== I79_009507 Ubiquitin-conjugating enzyme E2 L3 in Cricetulus griseus ==

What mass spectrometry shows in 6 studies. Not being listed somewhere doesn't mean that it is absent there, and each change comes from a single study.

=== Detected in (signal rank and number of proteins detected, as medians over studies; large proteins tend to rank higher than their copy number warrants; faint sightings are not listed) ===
CHO-K1 cells  no. 640 of 4400 (3 studies, 530 to 800)
V79 cells  no. 1100 of 2200 (1 study)
CHO-K1GS cells  no. 2400 of 4700 (1 study)

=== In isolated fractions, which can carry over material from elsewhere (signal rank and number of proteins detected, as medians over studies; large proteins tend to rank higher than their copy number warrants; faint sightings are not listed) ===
CHO cells, culture medium  no. 300 of 1400 (1 study)
CHO cells, subcellular fractions pooled  no. 550 of 4600 (1 study)